Oryza sativa Os05g0104650 – phosphoribosylformylglycinamidine synthase

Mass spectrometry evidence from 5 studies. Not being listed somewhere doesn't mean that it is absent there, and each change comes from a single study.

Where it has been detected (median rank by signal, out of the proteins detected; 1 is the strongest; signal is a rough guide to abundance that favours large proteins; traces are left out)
cultured cells — #430 of 1900 (1 study)
leaf — #1800 of 8200 (2 studies, 390 to 3100)
seedling — #1400 of 4200 (1 study)
shoot — #1800 of 4300 (1 study)
shoot (Oryza sativa with Rhizoctonia solani) — #2000 of 4300 (1 study)